# Proteome of Bacillus subtilis NCIB 3610 pellicle biofilm at 20 hours compared with 8 hours [1-392 of 1178]

Floating pellicle biofilms of the undomesticated Bacillus subtilis strain NCIB 3610 were harvested at 8 and 20 hours of development. Total protein from whole pellicles was compared by label-free mass spectrometry. Over this interval the biofilm matures, cells become more densely packed, and motility, fermentation and nutrient-uptake programs are reorganized.

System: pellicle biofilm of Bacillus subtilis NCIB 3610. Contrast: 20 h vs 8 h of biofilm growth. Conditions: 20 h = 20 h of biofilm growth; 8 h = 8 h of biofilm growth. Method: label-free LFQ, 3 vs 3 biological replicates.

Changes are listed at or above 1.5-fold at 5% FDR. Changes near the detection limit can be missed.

Of 2491 proteins compared, 590 were higher and 588 lower in “20 h” than in “8 h”.

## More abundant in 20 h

| Symbol | Protein | Fold change | q |
| --- | --- | --- | --- |
| folE2 | GTP cyclohydrolase FolE2 | 220-fold | 0.0008 |
| yrpE | Probable metal-binding protein YrpE | 180-fold | 0.002 |
| ycgJ | Uncharacterized methyltransferase YcgJ | 180-fold | 2e-05 |
| phoB | Alkaline phosphatase 3 | 86-fold | 2e-05 |
| pchR | HTH-type transcriptional regulator PchR | 73-fold | 0.0002 |
| cypX | Pulcherriminic acid synthase | 69-fold | 0.002 |
| yurO | Uncharacterized ABC transporter extracellular-binding protein YurO | 63-fold | 6e-05 |
| sdpR | Transcriptional repressor SdpR | 62-fold | 1e-05 |
| znuA | High-affinity zinc uptake system protein ZnuA | 60-fold | 1e-05 |
| yciB | Putative L,D-transpeptidase YciB | 54-fold | 3e-07 |
| yrpD | Uncharacterized protein YrpD | 50-fold | 0.0004 |
| alsS | Acetolactate synthase | 49-fold | 6e-06 |
| yvmC | Cyclo(L-leucyl-L-leucyl) synthase | 44-fold | 0.008 |
| yxnB | Uncharacterized protein YxnB | 43-fold | 0.001 |
| asnH | Asparagine synthetase [glutamine-hydrolyzing] 2 | 43-fold | 2e-05 |
| ntdA | 3-oxo-glucose-6-phosphate:glutamate aminotransferase | 36-fold | 0.002 |
| ntdC | Glucose-6-phosphate 3-dehydrogenase | 32-fold | 0.006 |
| yxbA | Uncharacterized protein YxbA | 28-fold | 8e-06 |
| safA | SpoIVD-associated factor A | 27-fold | 0.002 |
| rpmE2 | Large ribosomal subunit protein bL31B | 25-fold | 3e-06 |
| yciC | Zinc chaperone YciC | 24-fold | 0.0004 |
| yhcN | Probable spore germination lipoprotein YhcN | 24-fold | 0.0004 |
| ntdB | Kanosamine-6-phosphate phosphatase | 23-fold | 0.003 |
| tuaG | Putative teichuronic acid biosynthesis glycosyltransferase TuaG | 20-fold | 0.002 |
| alsD | Alpha-acetolactate decarboxylase | 20-fold | 2e-06 |
| glcD | Glycolate oxidase subunit GlcD | 20-fold | 0.0005 |
| estA | Lipase EstA | 20-fold | 0.0004 |
| tagC | Putative major teichoic acid biosynthesis protein C | 19-fold | 0.0004 |
| thiO | Glycine oxidase | 19-fold | 9e-05 |
| yhjG | Uncharacterized aromatic compound monooxygenase YhjG | 19-fold | 0.003 |
| yxbB | Uncharacterized protein YxbB | 18-fold | 3e-05 |
| yxaL | Uncharacterized protein YxaL | 18-fold | 0.01 |
| xylA | Xylose isomerase | 17-fold | 0.0004 |
| tuaD | UDP-glucose 6-dehydrogenase TuaD | 16-fold | 0.0003 |
| frlB | Fructosamine deglycase FrlB | 15-fold | 9e-05 |
| cotO | Spore coat protein O | 15-fold | 1e-05 |
| xynC | Glucuronoxylanase XynC | 14-fold | 0.0005 |
| ydzF | Uncharacterized HTH-type transcriptional regulator YdzF | 13-fold | 0.009 |
| thiD | Hydroxymethylpyrimidine/phosphomethylpyrimidine kinase | 13-fold | 2e-05 |
| frlD | Fructosamine kinase FrlD | 13-fold | 4e-05 |
| thiC | Phosphomethylpyrimidine synthase | 13-fold | 0.003 |
| dhbA | 2,3-dihydro-2,3-dihydroxybenzoate dehydrogenase | 12-fold | 4e-05 |
| phoA | Alkaline phosphatase 4 | 12-fold | 0.004 |
| yobO | Putative phage-related protein YobO | 12-fold | 1e-05 |
| yxbC | Uncharacterized protein YxbC | 12-fold | 2e-05 |
| ybdZ | Uncharacterized protein YbdZ | 12-fold | 0.0001 |
| yfmG | Uncharacterized protein YfmG | 11-fold | 6e-05 |
| bsdC | Phenolic acid decarboxylase | 11-fold | 5e-05 |
| dhaS | Putative aldehyde dehydrogenase DhaS | 11-fold | 3e-06 |
| qdoI | Quercetin 2,3-dioxygenase | 11-fold | 0.001 |
| phoD | Alkaline phosphatase D | 9.6-fold | 0.005 |
| fhuD | Iron(3+)-hydroxamate-binding protein FhuD | 9.5-fold | 2e-05 |
| tenI | Thiazole tautomerase | 9.5-fold | 0.0004 |
| prkA | ATP-dependent protease PrkA | 9.4-fold | 0.001 |
| xylB | Xylulose kinase | 9.3-fold | 0.0007 |
| ycbJ | Uncharacterized protein YcbJ | 8.9-fold | 2e-06 |
| thiG | Thiazole synthase | 8.6-fold | 6e-05 |
| xynB | Beta-xylosidase | 8.5-fold | 0.0001 |
| tenA | Aminopyrimidine aminohydrolase | 8.5-fold | 4e-05 |
| dhbF | Dimodular nonribosomal peptide synthase | 8.3-fold | 5e-05 |
| ycgT | Ferredoxin--NADP reductase 1 | 8.2-fold | 1e-05 |
| dhbE | 2,3-dihydroxybenzoate-AMP ligase | 8.1-fold | 5e-05 |
| xynA | Endo-1,4-beta-xylanase A | 8-fold | 0.004 |
| dhbB | Isochorismatase | 8-fold | 3e-05 |
| ykuP | Probable flavodoxin 2 | 7.9-fold | 4e-05 |
| skfB | Sporulation killing factor maturation protein SkfB | 7.8-fold | 0.009 |
| abf2 | Intracellular exo-alpha-L-arabinofuranosidase 2 | 7.7-fold | 0.0008 |
| gerM | Spore germination protein GerM | 7.5-fold | 0.0001 |
| rpsN2 | Small ribosomal subunit protein uS14A | 7.4-fold | 8e-05 |
| yvkC | Uncharacterized phosphotransferase YvkC | 7.2-fold | 0.0004 |
| yddJ | Uncharacterized protein YddJ | 7.1-fold | 3e-06 |
| ybfP | Uncharacterized HTH-type transcriptional regulator YbfP | 6.9-fold | 5e-06 |
| ureB | Urease subunit beta | 6.9-fold | 2e-05 |
| ureC | Urease subunit alpha | 6.9-fold | 2e-05 |
| bpr | Bacillopeptidase F | 6.8-fold | 0.0001 |
| ykuN | Probable flavodoxin 1 | 6.8-fold | 0.0002 |
| tuaF | Teichuronic acid biosynthesis protein TuaF | 6.8-fold | 0.002 |
| yxbD | Uncharacterized protein YxbD | 6.6-fold | 3e-06 |
| racX | Broad specificity amino-acid racemase RacX | 6.6-fold | 1e-05 |
| pstS | Phosphate-binding protein PstS | 6.5-fold | 0.001 |
| isp | Major intracellular serine protease | 6.4-fold | 2e-05 |
| skfC | Sporulation-killing factor biosynthesis protein SkfC | 6.2-fold | 0.0001 |
| ykoD | Putative HMP/thiamine import ATP-binding protein YkoD | 6.1-fold | 0.01 |
| spoVID | Stage VI sporulation protein D | 6.1-fold | 0.008 |
| ybfO | Putative hydrolase YbfO | 6.1-fold | 0.002 |
| menH | Putative 2-succinyl-6-hydroxy-2,4-cyclohexadiene-1-carboxylate synthase | 6-fold | 0.0008 |
| mmgF | 2-methylisocitrate lyase | 6-fold | 0.007 |
| ykoF | Putative HMP/thiamine-binding protein YkoF | 6-fold | 0.001 |
| yokH | SPbeta prophage-derived uncharacterized protein YokH | 5.9-fold | 0.002 |
| hmoA | Heme-degrading monooxygenase HmoA | 5.8-fold | 1e-05 |
| feuA | Iron-uptake system-binding protein | 5.8-fold | 1e-05 |
| znuC | High-affinity zinc uptake system ATP-binding protein ZnuC | 5.8-fold | 8e-07 |
| dhbC | Isochorismate synthase DhbC | 5.7-fold | 5e-05 |
| kduD | 2-dehydro-3-deoxy-D-gluconate 5-dehydrogenase | 5.6-fold | 4e-06 |
| yvgL | Putative ABC transporter substrate-binding lipoprotein YvgL | 5.6-fold | 0.0002 |
| yurJ | Uncharacterized ABC transporter ATP-binding protein YurJ | 5.6-fold | 3e-05 |
| yxeB | Iron(3+)-hydroxamate-binding protein YxeB | 5.6-fold | 4e-05 |
| ppsB | Plipastatin synthase subunit B | 5.5-fold | 2e-06 |
| kduI | 4-deoxy-L-threo-5-hexosulose-uronate ketol-isomerase | 5.5-fold | 2e-06 |
| yfmK | Uncharacterized N-acetyltransferase YfmK | 5.4-fold | 1e-05 |
| rapH | Response regulator aspartate phosphatase H | 5.4-fold | 1e-05 |
| ntdR | NTD biosynthesis operon regulator NtdR | 5.1-fold | 6e-06 |
| ppsD | Plipastatin synthase subunit D | 5.1-fold | 2e-06 |
| ppsC | Plipastatin synthase subunit C | 5-fold | 2e-06 |
| veg | Protein Veg | 4.9-fold | 0.006 |
| floT | Flotillin-like protein FloT | 4.9-fold | 5e-05 |
| ycbU | Uncharacterized aminotransferase YcbU | 4.9-fold | 5e-05 |
| yqgH | Probable ABC transporter permease protein YqgH | 4.9-fold | 0.005 |
| ureA | Urease subunit gamma | 4.8-fold | 4e-06 |
| besA | Ferri-bacillibactin esterase BesA | 4.8-fold | 3e-05 |
| yjzH | Uncharacterized protein YjzH | 4.8-fold | 1e-05 |
| ppsE | Plipastatin synthase subunit E | 4.7-fold | 3e-06 |
| ybbA | Uncharacterized protein YbbA | 4.7-fold | 7e-05 |
| amiN | Amicoumacin kinase | 4.6-fold | 2e-05 |
| ydaF | Putative ribosomal N-acetyltransferase YdaF | 4.6-fold | 2e-06 |
| cotSA | Spore coat protein SA | 4.5-fold | 0.003 |
| cotA | Laccase | 4.5-fold | 0.03 |
| glxK | Glycerate kinase | 4.5-fold | 3e-05 |
| fhuC | Iron(3+)-hydroxamate import ATP-binding protein FhuC | 4.4-fold | 6e-06 |
| tgl | Protein-glutamine gamma-glutamyltransferase | 4.4-fold | 0.002 |
| ppsA | Plipastatin synthase subunit A | 4.4-fold | 4e-06 |
| tasA | Major biofilm matrix component | 4.3-fold | 6e-06 |
| nagZ | Beta-hexosaminidase | 4.3-fold | 0.007 |
| pbpE | Penicillin-binding protein 4* | 4.3-fold | 2e-05 |
| nfeD1 | Membrane protein NfeD1b | 4.2-fold | 4e-05 |
| dppA | D-aminopeptidase | 4.2-fold | 0.0003 |
| pnbA | Para-nitrobenzyl esterase | 4.1-fold | 2e-06 |
| yrhD | Uncharacterized protein YrhD | 4.1-fold | 0.0001 |
| dacF | D-alanyl-D-alanine carboxypeptidase DacF | 4-fold | 0.0005 |
| 1 | DNA replication protein 1 | 4-fold | 0.0003 |
| floA | Flotillin-like protein FloA | 3.9-fold | 6e-06 |
| satA | Streptothricin acetyltransferase A | 3.9-fold | 0.0009 |
| dppE | Dipeptide-binding protein DppE | 3.9-fold | 2e-06 |
| racA | Chromosome-anchoring protein RacA | 3.9-fold | 0.01 |
| ywjA | Uncharacterized ABC transporter ATP-binding protein YwjA | 3.9-fold | 3e-06 |
| bacG | NADPH-dependent reductase BacG | 3.8-fold | 3e-06 |
| yycN | Uncharacterized N-acetyltransferase YycN | 3.8-fold | 0.0002 |
| hemA | Glutamyl-tRNA reductase | 3.8-fold | 0.0002 |
| yccK | Uncharacterized oxidoreductase YccK | 3.8-fold | 3e-05 |
| yhdJ | Uncharacterized N-acetyltransferase YhdJ | 3.8-fold | 9e-05 |
| pcp | Pyrrolidone-carboxylate peptidase | 3.8-fold | 1e-05 |
| pucL | Uric acid degradation bifunctional protein PucL | 3.7-fold | 0.01 |
| glgB | 1,4-alpha-glucan branching enzyme GlgB | 3.7-fold | 5e-05 |
| yukJ | Uncharacterized protein YukJ | 3.6-fold | 2e-06 |
| ytaP | Putative hydrolase YtaP | 3.6-fold | 0.006 |
| lcfA | Long-chain-fatty-acid--CoA ligase | 3.6-fold | 0.0006 |
| yokD | SPbeta prophage-derived aminoglycoside N(3')-acetyltransferase-like protein YokD | 3.5-fold | 4e-05 |
| yisT | Uncharacterized protein YisT | 3.5-fold | 2e-05 |
| opuBC | Choline-binding protein | 3.5-fold | 9e-05 |
| yodQ | Uncharacterized metallohydrolase YodQ | 3.4-fold | 0.004 |
| bslA | Biofilm-surface layer protein A | 3.4-fold | 0.0006 |
| citZ | Citrate synthase 2 | 3.4-fold | 2e-06 |
| thiF | Sulfur carrier protein ThiS adenylyltransferase | 3.4-fold | 0.004 |
| yqaC | Uncharacterized protein YqaC | 3.4-fold | 0.0003 |
| yqfB | Membrane protein YqfB | 3.3-fold | 0.006 |
| mdtR | HTH-type transcriptional repressor MdtR | 3.3-fold | 4e-06 |
| ykuU | Putative peroxiredoxin YkuU | 3.3-fold | 3e-06 |
| yknX | Putative efflux system component YknX | 3.2-fold | 9e-06 |
| ykfB | L-Ala-D/L-Glu epimerase | 3.2-fold | 0.0002 |
| hmp | Flavohemoprotein | 3.2-fold | 0.0003 |
| yydG | Putative peptide biosynthesis protein YydG | 3.2-fold | 0.005 |

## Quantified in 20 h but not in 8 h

| Symbol | Name | Replicates detected |
| --- | --- | --- |
| cotG | Spore coat protein G | 3/3 |
| yoaJ | Expansin-YoaJ | 3/3 |
| cotB | Spore coat protein B | 3/3 |
| ynzH | Uncharacterized protein YnzH | 3/3 |
| yvmA | Uncharacterized MFS-type transporter YvmA | 3/3 |
| lrgB | Antiholin-like protein LrgB | 3/3 |
| yraJ | Uncharacterized protein YraJ | 3/3 |
| ybdN | Uncharacterized protein YbdN | 3/3 |
| yodI | Uncharacterized protein YodI | 3/3 |
| ybdO | Uncharacterized protein YbdO | 3/3 |
| yurM | Probable ABC transporter permease protein YurM | 3/3 |
| spoVD | Stage V sporulation protein D | 3/3 |
| yydF | Putative exported peptide YydF | 3/3 |
| nprE | Bacillolysin | 3/3 |
| gdh | Glucose 1-dehydrogenase | 3/3 |
| comER | ComE operon protein 4 | 3/3 |
| tuaA | Putative undecaprenyl-phosphate N-acetylgalactosaminyl 1-phosphate transferase | 3/3 |
| cotJA | Protein CotJA | 3/3 |
| coxA | Sporulation cortex protein CoxA | 3/3 |
| xynD | Arabinoxylan arabinofuranohydrolase | 3/3 |
| ykuS | UPF0180 protein YkuS | 3/3 |
| bsdB | Probable UbiX-like flavin prenyltransferase | 3/3 |
| yqhO | Uncharacterized protein YqhO | 3/3 |
| cotW | Spore coat protein W | 3/3 |
| sspJ | Small, acid-soluble spore protein J | 3/3 |
| yitP | Uncharacterized protein YitP | 3/3 |
| yurN | Probable ABC transporter permease protein YurN | 3/3 |
| yxeE | Protein YxeE | 3/3 |
| ykvO | Uncharacterized oxidoreductase YkvO | 3/3 |
| ynaI | Uncharacterized protein YnaI | 3/3 |
| yhaX | Stress response protein YhaX | 3/3 |
| spoIIID | Stage III sporulation protein D | 3/3 |
| ypeB | Sporulation protein YpeB | 3/3 |
| sspG | Small, acid-soluble spore protein G | 3/3 |
| ymfJ | Uncharacterized protein YmfJ | 3/3 |
| spoIVFA | Stage IV sporulation protein FA | 3/3 |

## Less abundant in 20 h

| Gene | Protein | Fold change | q |
| --- | --- | --- | --- |
| lytF | Peptidoglycan endopeptidase LytF | 190-fold | 0.0006 |
| yerD | Glutamate synthase large subunit-like protein YerD | 82-fold | 0.0005 |
| ygxB | Uncharacterized protein YgxB | 63-fold | 5e-05 |
| yjgC | Probable oxidoreductase YjgC | 60-fold | 0.0002 |
| zur | Zinc-specific metallo-regulatory protein | 55-fold | 0.0005 |
| comEB | ComE operon protein 2 | 48-fold | 4e-06 |
| lytB | Amidase enhancer | 48-fold | 8e-07 |
| pgdS | Gamma-DL-glutamyl hydrolase | 34-fold | 0.0003 |
| ywtG | Putative metabolite transport protein YwtG | 32-fold | 0.0004 |
| csbD | Stress response protein CsbD | 31-fold | 4e-05 |
| hag | Flagellin | 31-fold | 1e-06 |
| ydhK | Uncharacterized protein YdhK | 30-fold | 9e-06 |
| yczO | Uncharacterized protein YczO | 29-fold | 0.0003 |
| copA | Copper-exporting P-type ATPase | 28-fold | 4e-06 |
| yflT | General stress protein 17M | 25-fold | 2e-06 |
| gspA | General stress protein A | 22-fold | 0.002 |
| yhdF | Uncharacterized oxidoreductase YhdF | 21-fold | 1e-05 |
| rpmE | Large ribosomal subunit protein bL31 | 21-fold | 6e-06 |
| yvyF | Uncharacterized protein YvyF | 21-fold | 1e-05 |
| fer | Ferredoxin | 19-fold | 0.0006 |
| treA | Trehalose-6-phosphate hydrolase | 19-fold | 0.007 |
| lytC | N-acetylmuramoyl-L-alanine amidase LytC | 17-fold | 1e-06 |
| ycdF | Glucose 1-dehydrogenase 2 | 17-fold | 2e-05 |
| ywzC | UPF0741 protein YwzC | 16-fold | 8e-05 |
| flhP | Flagellar hook-basal body complex protein FlhP | 16-fold | 0.0002 |
| yoaE | Probable oxidoreductase YoaE | 15-fold | 5e-05 |
| ysnF | Stress response protein YsnF | 15-fold | 3e-06 |
| yvcD | TPR repeat-containing protein YvcD | 15-fold | 0.002 |
| nhaX | Stress response protein NhaX | 15-fold | 2e-05 |
| cheD | Chemoreceptor glutamine deamidase CheD | 14-fold | 0.001 |
| moaA | GTP 3',8-cyclase | 14-fold | 0.001 |
| dnaG | DNA primase | 14-fold | 0.007 |
| yvyC | Uncharacterized protein YvyC | 12-fold | 4e-06 |
| trhP1 | tRNA hydroxylation protein P1 | 12-fold | 0.0003 |
| katE | Catalase-2 | 12-fold | 2e-06 |
| mtaB | Threonylcarbamoyladenosine tRNA methylthiotransferase MtaB | 12-fold | 0.001 |
| cadA | Cadmium, zinc and cobalt-transporting ATPase | 11-fold | 7e-06 |
| rlmCD | 23S rRNA (uracil-C(5))-methyltransferase RlmCD | 11-fold | 0.001 |
| flgL | Flagellar hook-associated protein 3 | 11-fold | 3e-05 |
| rapF | Regulatory protein RapF | 10-fold | 4e-05 |
| ydbD | Manganese catalase | 10-fold | 3e-06 |
| aldY | Putative aldehyde dehydrogenase AldY | 9.6-fold | 2e-06 |
| yxaB | General stress protein 30 | 9.6-fold | 5e-05 |
| swrAA | Swarming motility protein SwrAA | 9.2-fold | 0.02 |
| yoaH | Putative methyl-accepting chemotaxis protein YoaH | 9.1-fold | 0.0009 |
| tdk | Thymidine kinase | 8.5-fold | 0.002 |
| flgC | Flagellar basal-body rod protein FlgC | 8.4-fold | 0.001 |
| yscB | Uncharacterized protein YscB | 8-fold | 0.0006 |
| miaB | tRNA-2-methylthio-N(6)-dimethylallyladenosine synthase | 7.8-fold | 0.0003 |
| yfkI | Uncharacterized protein YfkI | 7.7-fold | 0.0009 |
| srfAA | Surfactin synthase subunit 1 | 7.6-fold | 3e-07 |
| fliT | Flagellar protein FliT | 7.6-fold | 0.001 |
| yvrE | Putative sugar lactone lactonase YvrE | 7.4-fold | 6e-06 |
| srfAC | Surfactin synthase subunit 3 | 7.3-fold | 5e-07 |
| ydaD | General stress protein 39 | 7.2-fold | 6e-06 |
| gamP | PTS system glucosamine-specific EIICBA component | 7.1-fold | 1e-05 |
| rsbRD | RsbT co-antagonist protein RsbRD | 7.1-fold | 0.0002 |
| mutM | Formamidopyrimidine-DNA glycosylase | 6.9-fold | 6e-05 |
| pyrK | Dihydroorotate dehydrogenase B (NAD(+)), electron transfer subunit | 6.9-fold | 1e-05 |
| mgsR | Regulatory protein MgsR | 6.9-fold | 0.05 |
| flgG | Flagellar basal-body rod protein FlgG | 6.9-fold | 1e-05 |
| recR | Recombination protein RecR | 6.8-fold | 0.0007 |
| rlmN | Probable dual-specificity RNA methyltransferase RlmN | 6.7-fold | 5e-06 |
| yvbI | Uncharacterized protein YvbI | 6.7-fold | 1e-05 |
| ohrB | Organic hydroperoxide resistance protein OhrB | 6.6-fold | 3e-06 |
| yxbG | Uncharacterized oxidoreductase YxbG | 6.6-fold | 0.0004 |
| mcpC | Methyl-accepting chemotaxis protein McpC | 6.5-fold | 2e-06 |
| katX | Catalase X | 6.5-fold | 0.0002 |
| yfhF | Epimerase family protein YfhF | 6.5-fold | 0.0001 |
| srfAD | Surfactin synthase thioesterase subunit | 6.3-fold | 2e-06 |
| ybgF | Uncharacterized amino acid permease YbgF | 6.3-fold | 0.0004 |
| yfkA | Putative protein YfkA | 6.3-fold | 0.001 |
| gsiB | Glucose starvation-inducible protein B | 6.2-fold | 5e-06 |
| ygaE | UPF0421 protein YgaE | 6.2-fold | 0.0005 |
| iolJ | 6-phospho-5-dehydro-2-deoxy-D-gluconate aldolase | 6.1-fold | 0.001 |
| flhF | Flagellar biosynthesis protein FlhF | 6-fold | 2e-05 |
| iolG | Inositol 2-dehydrogenase/D-chiro-inositol 3-dehydrogenase | 6-fold | 0.001 |
| holB | DNA polymerase III subunit delta' | 6-fold | 0.004 |
| dabA | Probable inorganic carbon transporter subunit DabA | 5.9-fold | 0.03 |
| yfkM | General stress protein 18 | 5.9-fold | 4e-06 |
| ycgA | Uncharacterized protein YcgA | 5.8-fold | 8e-05 |
| motB | Motility protein B | 5.8-fold | 2e-06 |
| copZ | Copper chaperone CopZ | 5.6-fold | 9e-06 |
| sufU | Zinc-dependent sulfurtransferase SufU | 5.6-fold | 2e-05 |
| cpaA | Putative Na(+)/H(+) antiporter YjbQ | 5.6-fold | 0.001 |
| trhP2 | tRNA hydroxylation protein P2 | 5.6-fold | 3e-05 |
| penP | Beta-lactamase | 5.6-fold | 0.0005 |
| csbB | Putative glycosyltransferase CsbB | 5.5-fold | 0.0008 |
| ypvA | Probable ATP-dependent helicase YpvA | 5.5-fold | 4e-06 |
| yfhP | Uncharacterized protein YfhP | 5.4-fold | 0.0007 |
| dps | General stress protein 20U | 5.4-fold | 3e-06 |
| yaaI | Uncharacterized isochorismatase family protein YaaI | 5.3-fold | 0.0003 |
| yccF | Uncharacterized protein YccF | 5.2-fold | 5e-06 |
| yvaQ | Putative sensory transducer protein YvaQ | 5.1-fold | 5e-06 |
| yqaR | Uncharacterized protein YqaR | 5.1-fold | 0.0005 |
| yhxD | Uncharacterized oxidoreductase YhxD | 5.1-fold | 3e-06 |
| ytpB | Tetraprenyl-beta-curcumene synthase | 5-fold | 0.003 |
| motA | Motility protein A | 5-fold | 2e-05 |
| yocK | General stress protein 16O | 4.9-fold | 3e-06 |
| srfAB | Surfactin synthase subunit 2 | 4.9-fold | 1e-06 |
| lutB | Lactate utilization protein B | 4.8-fold | 1e-05 |
| pbpA | Penicillin-binding protein 2A | 4.8-fold | 2e-05 |
| fliS | Flagellar secretion chaperone FliS | 4.7-fold | 4e-05 |
| fliD | Flagellar hook-associated protein 2 | 4.6-fold | 0.0001 |
| iolI | Inosose isomerase | 4.6-fold | 2e-05 |
| qoxC | Quinol oxidase subunit 3 | 4.6-fold | 0.0009 |
| iolH | Protein IolH | 4.6-fold | 2e-05 |
| hemAT | Heme-based aerotactic transducer HemAT | 4.6-fold | 3e-06 |
| ykuT | Uncharacterized MscS family protein YkuT | 4.6-fold | 0.001 |
| mcpB | Methyl-accepting chemotaxis protein McpB | 4.5-fold | 3e-06 |
| ynzC | UPF0291 protein YnzC | 4.5-fold | 0.0007 |
| carA | Carbamoyl phosphate synthase arginine-specific small chain | 4.4-fold | 4e-06 |
| cheC | CheY-P phosphatase CheC | 4.4-fold | 9e-05 |
| yyzM | Uncharacterized protein YyzM | 4.4-fold | 0.0005 |
| psd | Phosphatidylserine decarboxylase proenzyme | 4.4-fold | 0.0002 |
| narG | Nitrate reductase alpha chain | 4.4-fold | 0.03 |
| tlpB | Methyl-accepting chemotaxis protein TlpB | 4.4-fold | 2e-05 |
| yodF | Uncharacterized symporter YodF | 4.4-fold | 1e-05 |
| yhdN | Aldo-keto reductase YhdN | 4.3-fold | 5e-06 |
| purF | Amidophosphoribosyltransferase | 4.3-fold | 4e-05 |
| rapC | Regulatory protein RapC | 4.3-fold | 6e-06 |
| cheW | Chemotaxis protein CheW | 4.3-fold | 2e-05 |
| trpE | Anthranilate synthase component 1 | 4.3-fold | 4e-06 |
| ydaP | Putative thiamine pyrophosphate-containing protein YdaP | 4.3-fold | 2e-06 |
| cdd | Cytidine deaminase | 4.2-fold | 1e-05 |
| spoVT | Stage V sporulation protein T | 4.2-fold | 0.02 |
| nusB | Transcription antitermination protein NusB | 4.2-fold | 2e-05 |
| iolD | 3D-(3,5/4)-trihydroxycyclohexane-1,2-dione hydrolase | 4.2-fold | 7e-05 |
| mtrA | Methylthioribose transporter | 4.2-fold | 7e-05 |
| yoaB | Putative transporter YoaB | 4.2-fold | 2e-05 |
| sumT | Uroporphyrinogen-III C-methyltransferase | 4.2-fold | 2e-05 |
| yvfG | Uncharacterized protein YvfG | 4.1-fold | 0.0003 |
| ganA | Beta-galactosidase GanA | 4.1-fold | 0.001 |
| swrB | Swarming motility protein SwrB | 4.1-fold | 0.0002 |
| udk | Uridine kinase | 4.1-fold | 2e-05 |
| cheB | Protein-glutamate methylesterase/protein-glutamine glutaminase | 4-fold | 4e-06 |
| ygaD | Putative multidrug export ATP-binding/permease protein YgaD | 4-fold | 7e-05 |
| flgK | Flagellar hook-associated protein 1 | 4-fold | 0.0001 |
| flhO | Flagellar hook-basal body complex protein FlhO | 3.9-fold | 0.0002 |
| ytxG | UPF0478 protein YtxG | 3.9-fold | 5e-05 |
| nasD | Nitrite reductase [NAD(P)H] | 3.8-fold | 0.001 |
| gapB | Glyceraldehyde-3-phosphate dehydrogenase 2 | 3.8-fold | 2e-05 |
| yxeN | Probable amino-acid permease protein YxeN | 3.8-fold | 1e-05 |
| fliL | Flagellar protein FliL | 3.8-fold | 4e-05 |
| glpQ | Glycerophosphodiester phosphodiesterase | 3.7-fold | 0.0009 |
| yxaF | Uncharacterized HTH-type transcriptional regulator YxaF | 3.7-fold | 2e-05 |
| aimA | Glutamate/serine transporter AimA | 3.7-fold | 0.0001 |
| gamA | Glucosamine-6-phosphate deaminase 2 | 3.7-fold | 4e-06 |
| yutK | Uncharacterized transporter YutK | 3.7-fold | 0.0001 |
| ltaS1 | Lipoteichoic acid synthase 1 | 3.7-fold | 0.0008 |
| yabE | Putative cell wall shaping protein YabE | 3.7-fold | 0.004 |
| lipA | Lipoyl synthase | 3.7-fold | 0.0005 |
| moeB | Molybdopterin-synthase adenylyltransferase | 3.6-fold | 0.0001 |
| mcpA | Methyl-accepting chemotaxis protein McpA | 3.6-fold | 3e-05 |
| czcO | Uncharacterized oxidoreductase CzcO | 3.6-fold | 0.002 |
| mcsA | Protein-arginine kinase activator protein | 3.6-fold | 4e-06 |
| coaX | Type III pantothenate kinase | 3.6-fold | 8e-05 |
| fliY | Flagellar motor switch phosphatase FliY | 3.6-fold | 9e-05 |
| cheV | Chemotaxis protein CheV | 3.5-fold | 1e-05 |
| sigX | ECF RNA polymerase sigma factor SigX | 3.5-fold | 0.0006 |
| yfmT | Benzaldehyde dehydrogenase YfmT | 3.5-fold | 6e-06 |
| ycgE | Uncharacterized HTH-type transcriptional regulator YcgE | 3.5-fold | 0.0002 |

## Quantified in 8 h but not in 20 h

| Symbol | Name | Replicates detected |
| --- | --- | --- |
| yflH | Uncharacterized protein YflH | 3/3 |
| epr | Minor extracellular protease Epr | 3/3 |
| lutA | Lactate utilization protein A | 3/3 |
| yoxC | Uncharacterized protein YoxC | 3/3 |
| yyaE | Probable oxidoreductase YyaE | 3/3 |
| ycdC | Uncharacterized protein YcdC | 3/3 |
| narH | Nitrate reductase beta chain | 3/3 |
| treP | PTS system trehalose-specific EIIBC component | 3/3 |
| nupC | Nucleoside permease NupC | 3/3 |
| iolE | Inosose dehydratase | 3/3 |
| fliP | Flagellar biosynthetic protein FliP | 3/3 |
| tdh | L-threonine 3-dehydrogenase | 3/3 |
| lctP | L-lactate permease | 3/3 |
| yqhB | UPF0053 protein YqhB | 3/3 |
| ybcH | Uncharacterized protein YbcH | 3/3 |
| sdhC | Succinate dehydrogenase cytochrome b558 subunit | 3/3 |
| degR | Regulatory protein DegR | 3/3 |
| yvdA | Putative carbonic anhydrase YvdA | 3/3 |
| yuzA | Uncharacterized membrane protein YuzA | 3/3 |
| yvzB | Putative flagellin YvzB | 3/3 |
| yabS | Uncharacterized protein YabS | 3/3 |
| cutR | HTH-type transcriptional repressor CutR | 3/3 |
| mtlR | Transcriptional regulator MtlR | 3/3 |
| uptA | Undecaprenyl phosphate transporter A | 3/3 |
| mntB | Manganese transport system ATP-binding protein MntB | 3/3 |
| yoyE | Uncharacterized protein YoyE | 3/3 |
| acoR | Acetoin dehydrogenase operon transcriptional activator AcoR | 3/3 |
| yodT | Uncharacterized aminotransferase YodT | 3/3 |
| sleB | Spore cortex-lytic enzyme | 3/3 |
| yhcM | Uncharacterized protein YhcM | 3/3 |
| ywcC | Uncharacterized HTH-type transcriptional regulator YwcC | 3/3 |
| cwlQ | Bifunctional muramidase/lytic transglycosylase CwlQ | 3/3 |
| ytlA | Putative binding protein YtlA | 3/3 |

A zinc-limitation signature appears: ZnuA, the zinc chaperone YciC and the zinc-independent ribosomal protein bL31B rise, while Zur and the zinc-binding bL31 fall. The acetoin pathway enzymes AlsS and AlsD increase, and flagellin, FlhP, the autolysins LytF and LytC and the amidase enhancer LytB decrease. The spore coat proteins CotB and CotG are detected only at 20 hours, so part of the pellicle population has begun to sporulate.